**gstB – Glutathione S-transferase GstB, Escherichia coli [P0ACA7]**

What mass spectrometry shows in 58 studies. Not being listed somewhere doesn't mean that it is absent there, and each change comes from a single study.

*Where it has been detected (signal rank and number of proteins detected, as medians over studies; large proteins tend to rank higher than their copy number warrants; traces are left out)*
  biofilm [rank 420 of 2100 (2 studies, 180 to 650)]
  cultured cells (Escherichia coli with Piromyces finnis) [rank 480 of 1600 (1 study)]
  cultured cells [rank 650 of 1800 (52 studies, middle half 450 to 850)]
  cultured cells (Escherichia coli with Escherichia phage hildybeyeler) [rank 790 of 2400 (1 study)]
  adhered cells [rank 540 of 1000 (1 study)]
  cultured cells (Escherichia coli with Eggerthella lenta) [rank 880 of 1300 (1 study)]
  cultured cells (Escherichia coli with Escherichia virus T7) [rank 1300 of 2700 (1 study)]

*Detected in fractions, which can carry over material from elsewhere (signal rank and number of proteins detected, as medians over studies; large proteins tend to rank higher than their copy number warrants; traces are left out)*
  cultured cells, soluble fraction [rank 140 of 2100 (1 study)]
  cultured cells, insoluble fraction [rank 300 of 2100 (1 study)]

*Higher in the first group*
  nanopillar surface NW-850-5 vs smooth titanium control surface [Escherichia coli K12 cells recovered from titanium discs after 24 h]: 1.5x (n=3)
  exponential phase vs lag phase [Escherichia coli K-12 DH5α cells grown in M9LB medium]: 1.3x (n=3)
  evolved K4Me2 vs K4e parental strain [engineered formatotrophic Escherichia coli K4 strains]: 1.6x (n=3)

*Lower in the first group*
  early stationary phase vs exponential phase [Escherichia coli K-12 DH5α cells grown in M9LB medium]: 1.5x (n=3)
  reduced CM-AMP1 (sub-lethal) vs untreated [Escherichia coli K-12 cultures]: 2.1x (n=5)
  nitroxoline-resistant mutant M7 vs wild type [Escherichia coli ATCC 25922 grown to early stationary phase in Mueller-Hinton broth]: 1.6x (n=4)
  mnmA deletion vs wild type [Escherichia coli BW25113 cells grown anaerobically in LB with nitrate]: 1.6x (n=3)
  corramycin (0.125x MIC) vs DMSO [Escherichia coli ATCC 25922 cells grown in LB to early stationary phase]: 1.8x (n=4)
  glucose plus casamino acids vs glucose only, wild type [Escherichia coli BW25113 cells grown in M9 minimal medium]: 1.8x (n=3)
  glucose plus casamino acids vs glucose only, argR deletion [Escherichia coli BW25113 cells grown in M9 minimal medium]: 1.9x (n=3)
  glucose plus casamino acids vs glucose only, strain LY177 [Escherichia coli cells grown in M9 minimal medium]: 2.6x (n=3)

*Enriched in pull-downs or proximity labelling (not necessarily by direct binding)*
  Resc4 pull-down vs column without bait [soluble lysate of Escherichia coli on Ni-NTA columns]: quantified only in Resc4 bait (n=2)